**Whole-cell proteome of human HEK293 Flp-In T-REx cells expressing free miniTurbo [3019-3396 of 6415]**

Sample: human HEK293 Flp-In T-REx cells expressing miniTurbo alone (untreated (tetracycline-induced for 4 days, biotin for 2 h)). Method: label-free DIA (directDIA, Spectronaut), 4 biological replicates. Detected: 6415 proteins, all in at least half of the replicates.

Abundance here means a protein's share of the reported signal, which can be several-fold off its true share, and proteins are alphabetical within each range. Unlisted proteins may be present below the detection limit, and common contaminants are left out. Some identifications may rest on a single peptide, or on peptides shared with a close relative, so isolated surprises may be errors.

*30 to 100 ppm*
Gene	Protein name
ABHD12	Lysophosphatidylserine lipase ABHD12
ACAD11	Acyl-CoA dehydrogenase family member 11
ACBD5	Acyl-CoA-binding domain-containing protein 5
ACOT8	Acyl-coenzyme A thioesterase 8
ACTR1A	Alpha-centractin
ADISSP	Adipose-secreted signaling protein
ADNP	Activity-dependent neuroprotector homeobox protein
ADPGK	ADP-dependent glucokinase
AGAP3	Arf-GAP with GTPase, ANK repeat and PH domain-containing protein 3
AKAP12	A-kinase anchor protein 12
AKAP8	A-kinase anchor protein 8
ALDH5A1	Succinate-semialdehyde dehydrogenase, mitochondrial
ALDH6A1	Methylmalonate-semialdehyde/malonate-semialdehyde dehydrogenase [acylating], mitochondrial
ALG2	Alpha-1,3/1,6-mannosyltransferase ALG2
ANAPC7	Anaphase-promoting complex subunit 7
ANKZF1	tRNA endonuclease ANKZF1
AP2A1	AP-2 complex subunit alpha-1
AQR	RNA helicase aquarius
ARAF	Serine/threonine-protein kinase A-Raf
ARID3A	AT-rich interactive domain-containing protein 3A
ARIH1	E3 ubiquitin-protein ligase ARIH1
ARL5B	ADP-ribosylation factor-like protein 5B
ARPC5L	Actin-related protein 2/3 complex subunit 5-like protein
ASCC2	Activating signal cointegrator 1 complex subunit 2
ASPSCR1	Tether containing UBX domain for GLUT4
ATAD3B	ATPase family AAA domain-containing protein 3B
ATF1	Cyclic AMP-dependent transcription factor ATF-1
ATG5	Autophagy protein 5
ATP6V0A1	V-type proton ATPase 116 kDa subunit a 1
ATP6V0D1	V-type proton ATPase subunit d 1
B3GLCT	Beta-1,3-glucosyltransferase
BAG3	BAG family molecular chaperone regulator 3
BAG4	BAG family molecular chaperone regulator 4
BLOC1S4	Biogenesis of lysosome-related organelles complex 1 subunit 4
BMS1	Ribosome biogenesis protein BMS1 homolog
BPHL	Serine hydrolase BPHL
BRD3	Bromodomain-containing protein 3
C2CD5	C2 domain-containing protein 5
C2orf76	UPF0538 protein C2orf76
CAB39	Calcium-binding protein 39
CARNMT1	Carnosine N-methyltransferase
CASK	Peripheral plasma membrane protein CASK
CBX2	Chromobox protein homolog 2
CCDC25	Coiled-coil domain-containing protein 25
CCDC43	Coiled-coil domain-containing protein 43
CCDC93	Coiled-coil domain-containing protein 93
CCDC97	Coiled-coil domain-containing protein 97
CCNA2	Cyclin-A2
CD320	CD320 antigen
CDC16	Cell division cycle protein 16 homolog
CDC45	Cell division control protein 45 homolog
CDK11B	Cyclin-dependent kinase 11B
CDK7	Cyclin-dependent kinase 7
CDKAL1	Threonylcarbamoyladenosine tRNA methylthiotransferase
CDKN2C	Cyclin-dependent kinase 4 inhibitor C
CDS2	Phosphatidate cytidylyltransferase 2
CHAF1B	Chromatin assembly factor 1 subunit B
CHMP7	Charged multivesicular body protein 7
CIC	Protein capicua homolog
CLP1	Polyribonucleotide 5'-hydroxyl-kinase Clp1
CMAS	N-acylneuraminate cytidylyltransferase
CNOT2	CCR4-NOT transcription complex subunit 2
COG6	Conserved oligomeric Golgi complex subunit 6
COQ7	NADPH-dependent 3-demethoxyubiquinone 3-hydroxylase, mitochondrial
CREG1	Protein CREG1
CTNNB1	Catenin beta-1
CTNNBIP1	Beta-catenin-interacting protein 1
CUL5	Cullin-5
DACH1	Dachshund homolog 1
DDX28	Probable ATP-dependent RNA helicase DDX28
DGKE	Diacylglycerol kinase epsilon
DHX37	Probable ATP-dependent RNA helicase DHX37
DIDO1	Death-inducer obliterator 1
DLG1	Disks large homolog 1
DNAJC19	Mitochondrial import inner membrane translocase subunit TIM14
DPAGT1	UDP-N-acetylglucosamine--dolichyl-phosphate N-acetylglucosaminephosphotransferase
DPF1	Zinc finger protein neuro-d4
DPH1	2-(3-amino-3-carboxypropyl)histidine synthase subunit 1
DPY19L3	Protein C-mannosyl-transferase DPY19L3
DXO	Decapping and exoribonuclease protein
ECD	Protein ecdysoneless homolog
EHD1	EH domain-containing protein 1
EIF1AD	Probable RNA-binding protein EIF1AD
ELAVL2	ELAV-like protein 2
ELMO2	Engulfment and cell motility protein 2
ELOVL4	Very long chain fatty acid elongase 4
ELP2	Elongator complex protein 2
EMC3	ER membrane protein complex subunit 3
ENPP4	Bis(5'-adenosyl)-triphosphatase ENPP4
EPB41L3	Band 4.1-like protein 3
ERMP1	Endoplasmic reticulum metallopeptidase 1
EXOSC7	Exosome complex component RRP42
EXTL2	Exostosin-like 2
FAHD2A	Oxaloacetate tautomerase FAHD2A, mitochondrial
FAM107B	Protein FAM107B
FBRS	Probable fibrosin-1
FBXO22	F-box only protein 22
FIBP	Acidic fibroblast growth factor intracellular-binding protein
FNTB	Protein farnesyltransferase subunit beta
FOXRED1	FAD-dependent oxidoreductase domain-containing protein 1
FRA10AC1	Protein FRA10AC1
FXR2	RNA-binding protein FXR2
GALNT7	N-acetylgalactosaminyltransferase 7
GATA6	Transcription factor GATA-6
GATB	Glutamyl-tRNA(Gln) amidotransferase subunit B, mitochondrial
GBF1	Golgi-specific brefeldin A-resistance guanine nucleotide exchange factor 1
GCLC	Glutamate--cysteine ligase catalytic subunit
GID4	Glucose-induced degradation protein 4 homolog
GIT1	ARF GTPase-activating protein GIT1
GLYR1	Cytokine-like nuclear factor N-PAC
GMPR2	GMP reductase 2
GNB1L	Guanine nucleotide-binding protein subunit beta-like protein 1
GOLGA7	Golgin subfamily A member 7
GPN3	GPN-loop GTPase 3
GRK2	Beta-adrenergic receptor kinase 1
GRK6	G protein-coupled receptor kinase 6
GTF3C1	General transcription factor 3C polypeptide 1
GTF3C3	General transcription factor 3C polypeptide 3
GTPBP10	GTP-binding protein 10
GTPBP8	GTP-binding protein 8
GXYLT1	Glucoside xylosyltransferase 1
HAUS1	HAUS augmin-like complex subunit 1
HAUS5	HAUS augmin-like complex subunit 5
HDHD2	Haloacid dehalogenase-like hydrolase domain-containing protein 2
HELLS	Lymphoid-specific helicase
HERC5	E3 ISG15--protein ligase HERC5
HIF1AN	Hypoxia-inducible factor 1-alpha inhibitor
HIGD2A	HIG1 domain family member 2A, mitochondrial
HIRIP3	HIRA-interacting protein 3
HMGB2	High mobility group protein B2
HMGCL	Hydroxymethylglutaryl-CoA lyase, mitochondrial
HMGN1	Non-histone chromosomal protein HMG-14
HOOK3	Protein Hook homolog 3
HSDL1	Inactive hydroxysteroid dehydrogenase-like protein 1
HTATIP2	Protein HTATIP2
IDH3G	Isocitrate dehydrogenase [NAD] subunit gamma, mitochondrial
ILK	Scaffold protein ILK
ILRUN	Protein ILRUN
INTS13	Integrator complex subunit 13
INTS3	Integrator complex subunit 3
ITGAV	Integrin alpha-V
IVNS1ABP	Influenza virus NS1A-binding protein
KDM3B	Lysine-specific demethylase 3B
KIF4A	Chromosome-associated kinesin KIF4A
KNTC1	Kinetochore-associated protein 1
KRTCAP2	Dolichyl-diphosphooligosaccharide--protein glycosyltransferase subunit KCP2
LAMTOR4	Ragulator complex protein LAMTOR4
LARS2	Leucine--tRNA ligase, mitochondrial
LMAN2L	VIP36-like protein
LRCH1	Leucine-rich repeat and calponin homology domain-containing protein 1
LSG1	Large subunit GTPase 1 homolog
LTV1	Protein LTV1 homolog
MAD1L1	Mitotic spindle assembly checkpoint protein MAD1
MAK16	Protein MAK16 homolog
MAP2K7	Dual specificity mitogen-activated protein kinase kinase 7
MAPK14	Mitogen-activated protein kinase 14
MAPKAPK3	MAP kinase-activated protein kinase 3
MAPT	Microtubule-associated protein tau
MARCHF5	E3 ubiquitin-protein ligase MARCHF5
MBD2	Methyl-CpG-binding domain protein 2
MBLAC2	Acyl-coenzyme A thioesterase MBLAC2
MDC1	Mediator of DNA damage checkpoint protein 1
MDN1	Midasin
MED10	Mediator of RNA polymerase II transcription subunit 10
MED15	Mediator of RNA polymerase II transcription subunit 15
MEMO1	Protein MEMO1
METTL3	N(6)-adenosine-methyltransferase catalytic subunit METTL3
MFF	Mitochondrial fission factor
MIA3	Transport and Golgi organization protein 1 homolog
MINDY3	Ubiquitin carboxyl-terminal hydrolase MINDY-3
MIPEP	Mitochondrial intermediate peptidase
MIS12	Protein MIS12 homolog
MIS18A	Protein Mis18-alpha
MOB3A	MOB kinase activator 3A
MON2	Protein MON2 homolog
MORC2	ATPase MORC2
MORF4L1	Mortality factor 4-like protein 1
MRPS12	Small ribosomal subunit protein uS12m
MRPS33	Small ribosomal subunit protein mS33
MSRB2	Methionine-R-sulfoxide reductase B2, mitochondrial
MT-CO1	Cytochrome c oxidase subunit 1
MTMR9	Myotubularin-related protein 9
MTPAP	Poly(A) RNA polymerase, mitochondrial
MTRES1	Mitochondrial transcription rescue factor 1
MTX3	Metaxin-3
MYO1B	Unconventional myosin-Ib
NACC1	Nucleus accumbens-associated protein 1
NDC1	Nucleoporin NDC1
NDUFA12	NADH dehydrogenase [ubiquinone] 1 alpha subcomplex subunit 12
NDUFA3	NADH dehydrogenase [ubiquinone] 1 alpha subcomplex subunit 3
NFS1	Cysteine desulfurase
NIT1	Deaminated glutathione amidase
NOPCHAP1	NOP protein chaperone 1
NRBP1	Nuclear receptor-binding protein
NSA2	Ribosome biogenesis protein NSA2 homolog
NSUN4	5-cytosine rRNA methyltransferase NSUN4
NT5C	5'(3')-deoxyribonucleotidase, cytosolic type
NUBPL	Iron-sulfur cluster transfer protein NUBPL
NUCB1	Nucleobindin-1
NUF2	Kinetochore protein Nuf2
NXN	Nucleoredoxin
OGFOD1	Prolyl 3-hydroxylase OGFOD1
ORC4	Origin recognition complex subunit 4
OSBPL8	Oxysterol-binding protein-related protein 8
OXA1L	Mitochondrial inner membrane protein OXA1L
OXNAD1	Oxidoreductase NAD-binding domain-containing protein 1
P4HA2	Prolyl 4-hydroxylase subunit alpha-2
PACSIN3	Protein kinase C and casein kinase substrate in neurons protein 3
PARVA	Alpha-parvin
PBRM1	Protein polybromo-1
PCYT1A	Choline-phosphate cytidylyltransferase A
PCYT2	Ethanolamine-phosphate cytidylyltransferase
PDCD11	Protein RRP5 homolog
PDCD2	Programmed cell death protein 2
PDF	Peptide deformylase, mitochondrial
PDK3	[Pyruvate dehydrogenase (acetyl-transferring)] kinase isozyme 3, mitochondrial
PDS5B	Sister chromatid cohesion protein PDS5 homolog B
PHAX	Phosphorylated adapter RNA export protein
PHF6	PHD finger protein 6
PIGK	GPI-anchor transamidase
PIGS	GPI-anchor transamidase component PIGS
PINX1	PIN2/TERF1-interacting telomerase inhibitor 1
PIP4K2B	Phosphatidylinositol 5-phosphate 4-kinase type-2 beta
PKIB	cAMP-dependent protein kinase inhibitor beta
PKP2	Plakophilin-2
PLCG1	1-phosphatidylinositol 4,5-bisphosphate phosphodiesterase gamma-1
PLS1	Plastin-1
PML	Protein PML
PNMA2	Paraneoplastic antigen Ma2
POGLUT2	Protein O-glucosyltransferase 2
POGZ	Pogo transposable element with ZNF domain
POLA1	DNA polymerase alpha catalytic subunit
POLR1B	DNA-directed RNA polymerase I subunit RPA2
POLR1F	DNA-directed RNA polymerase I subunit RPA43
POLR3K	DNA-directed RNA polymerase III subunit RPC10
POLRMT	DNA-directed RNA polymerase, mitochondrial
POP1	Ribonucleases P/MRP protein subunit POP1
POP4	Ribonuclease P protein subunit p29
PPAN	Suppressor of SWI4 1 homolog
PPIL4	Peptidyl-prolyl cis-trans isomerase-like 4
PPM1F	Protein phosphatase 1F
PPP4R2	Serine/threonine-protein phosphatase 4 regulatory subunit 2
PREB	Guanine nucleotide-exchange factor SEC12
PRKAA1	5'-AMP-activated protein kinase catalytic subunit alpha-1
PRKAB1	5'-AMP-activated protein kinase subunit beta-1
PRP4K	Serine/threonine-protein kinase PRP4 homolog
PRPF38B	Pre-mRNA-splicing factor 38B
PRRC2A	Protein PRRC2A
PSMD9	26S proteasome non-ATPase regulatory subunit 9
PTBP3	Polypyrimidine tract-binding protein 3
PTGES2	Prostaglandin E synthase 2
PTK2	Focal adhesion kinase 1
PYCR1	Pyrroline-5-carboxylate reductase 1, mitochondrial
QSOX2	Sulfhydryl oxidase 2
RAB11A	Ras-related protein Rab-11A
RAB12	Ras-related protein Rab-12
RAB8B	Ras-related protein Rab-8B
RAB9A	Ras-related protein Rab-9A
RALGPS2	Ras-specific guanine nucleotide-releasing factor RalGPS2
RANBP9	Ran-binding protein 9
RAP1GDS1	Rap1 GTPase-GDP dissociation stimulator 1
RAP2B	Ras-related protein Rap-2b
RBFOX2	RNA binding protein fox-1 homolog 2
RBM27	RNA-binding protein 27
RBM38	RNA-binding protein 38
RBP1	Retinol-binding protein 1
RCL1	RNA 3'-terminal phosphate cyclase-like protein
RFLNB	Refilin-B
RHOG	Rho-related GTP-binding protein RhoG
RHOT2	Mitochondrial Rho GTPase 2
RIF1	Telomere-associated protein RIF1
RNF181	E3 ubiquitin-protein ligase RNF181
RNF40	E3 ubiquitin-protein ligase BRE1B
ROCK2	Rho-associated protein kinase 2
RPL26	Large ribosomal subunit protein uL24
RPP14	Ribonuclease P protein subunit p14
RPS6KB1	Ribosomal protein S6 kinase beta-1
RPUSD3	Mitochondrial mRNA pseudouridine synthase RPUSD3
RXRB	Retinoic acid receptor RXR-beta
SAFB2	Scaffold attachment factor B2
SARM1	NAD(+) hydrolase SARM1
SCAF1	Splicing factor, arginine/serine-rich 19
SCAF8	SR-related and CTD-associated factor 8
SCD5	Stearoyl-CoA desaturase 5
SCIN	Scinderin
SCOC	Short coiled-coil protein
SCPEP1	Retinoid-inducible serine carboxypeptidase
SDAD1	Protein SDA1 homolog
SDR39U1	Epimerase family protein SDR39U1
SDSL	Serine dehydratase-like
SERPINB1	Leukocyte elastase inhibitor
SFXN4	Sideroflexin-4
SGPL1	Sphingosine-1-phosphate lyase 1
SH3GL3	Endophilin-A3
SIRT1	NAD-dependent protein deacetylase sirtuin-1
SKP2	S-phase kinase-associated protein 2
SLBP	Histone RNA hairpin-binding protein
SLC12A2	Solute carrier family 12 member 2
SLC25A20	Mitochondrial carnitine/acylcarnitine carrier protein
SLC2A1	Solute carrier family 2, facilitated glucose transporter member 1
SLC38A1	Sodium-coupled neutral amino acid symporter 1
SLC43A2	Large neutral amino acids transporter small subunit 4
SLC6A15	Sodium-dependent neutral amino acid transporter B(0)AT2
SMAD3	Mothers against decapentaplegic homolog 3
SMARCA5	SWI/SNF-related matrix-associated actin-dependent regulator of chromatin subfamily A member 5
SMARCE1	SWI/SNF-related matrix-associated actin-dependent regulator of chromatin subfamily E member 1
SMPD4	Sphingomyelin phosphodiesterase 4
SMYD5	Protein-lysine N-trimethyltransferase SMYD5
SNX15	Sorting nexin-15
SRA1	Steroid receptor RNA activator 1
SRPK2	SRSF protein kinase 2
SRSF10	Serine/arginine-rich splicing factor 10
ST13	Hsc70-interacting protein
STAU2	Double-stranded RNA-binding protein Staufen homolog 2
STK38	Serine/threonine-protein kinase 38
STRN	Striatin
STRN4	Striatin-4
STXBP3	Syntaxin-binding protein 3
SUFU	Suppressor of fused homolog
SYMPK	Symplekin
TAB1	TGF-beta-activated kinase 1 and MAP3K7-binding protein 1
TAF10	Transcription initiation factor TFIID subunit 10
TAMM41	Phosphatidate cytidylyltransferase, mitochondrial
TBL3	Transducin beta-like protein 3
TFB2M	Dimethyladenosine transferase 2, mitochondrial
THG1L	Probable tRNA(His) guanylyltransferase
TIMM10B	Mitochondrial import inner membrane translocase subunit Tim10 B
TIMM17A	Mitochondrial import inner membrane translocase subunit Tim17-A
TMEM214	Transmembrane protein 214
TMOD2	Tropomodulin-2
TOLLIP	Toll-interacting protein
TOMM7	Mitochondrial import receptor subunit TOM7 homolog
TOP3B	DNA topoisomerase 3-beta-1
TPX2	Targeting protein for Xklp2
TRABD	TraB domain-containing protein
TRIM24	Transcription intermediary factor 1-alpha
TRMT6	tRNA (adenine(58)-N(1))-methyltransferase non-catalytic subunit TRM6
TRUB1	Pseudouridylate synthase TRUB1
TTC19	Tetratricopeptide repeat protein 19, mitochondrial
TUBGCP2	Gamma-tubulin complex component 2
TUBGCP3	Gamma-tubulin complex component 3
TUT1	Speckle targeted PIP5K1A-regulated poly(A) polymerase
TXNRD2	Thioredoxin reductase 2, mitochondrial
UAP1L1	UDP-N-acetylhexosamine pyrophosphorylase-like protein 1
UBE2G1	Ubiquitin-conjugating enzyme E2 G1
UBE2R2	Ubiquitin-conjugating enzyme E2 R2
UBE4B	Ubiquitin conjugation factor E4 B
UBP1	Upstream-binding protein 1
UBR4	E3 ubiquitin-protein ligase UBR4
USF2	Upstream stimulatory factor 2
USP24	Ubiquitin carboxyl-terminal hydrolase 24
UTP14A	U3 small nucleolar RNA-associated protein 14 homolog A
VAMP7	Vesicle-associated membrane protein 7
VPS28	Vacuolar protein sorting-associated protein 28 homolog
VPS52	Vacuolar protein sorting-associated protein 52 homolog
WBP4	WW domain-binding protein 4
WDR13	WD repeat-containing protein 13
WDR26	WD repeat-containing protein 26
WDR43	WD repeat-containing protein 43
WDR70	WD repeat-containing protein 70
WIPI2	WD repeat domain phosphoinositide-interacting protein 2
WIZ	Protein Wiz
WTAP	Pre-mRNA-splicing regulator WTAP
XAB2	Pre-mRNA-splicing factor SYF1
XRCC4	DNA repair protein XRCC4
YBEY	Endoribonuclease YbeY
YEATS4	YEATS domain-containing protein 4
YIF1A	Protein YIF1A
YIPF3	Protein YIPF3
YIPF6	Protein YIPF6
YLPM1	YLP motif-containing protein 1
ZBTB8OS	Protein archease
ZC3H18	Zinc finger CCCH domain-containing protein 18
ZC3HC1	Zinc finger C3HC-type protein 1
ZNF593	Zinc finger protein 593
ZNRD2	Protein ZNRD2
ZPR1	Zinc finger protein ZPR1
ZW10	Centromere/kinetochore protein zw10 homolog